# Bos taurus Opioid-binding protein/cell adhesion molecule (OPCML)

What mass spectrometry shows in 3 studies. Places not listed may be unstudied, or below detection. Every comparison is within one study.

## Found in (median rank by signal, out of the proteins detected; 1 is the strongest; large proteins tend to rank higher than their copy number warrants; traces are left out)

cerebral cortex; #240 of 1200 (1 study)
arcuate nucleus; #1400 of 4300 (1 study)

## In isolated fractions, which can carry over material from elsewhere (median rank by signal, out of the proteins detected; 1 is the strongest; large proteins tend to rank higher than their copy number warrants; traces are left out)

rod outer segments, membranes; #200 of 2900 (1 study)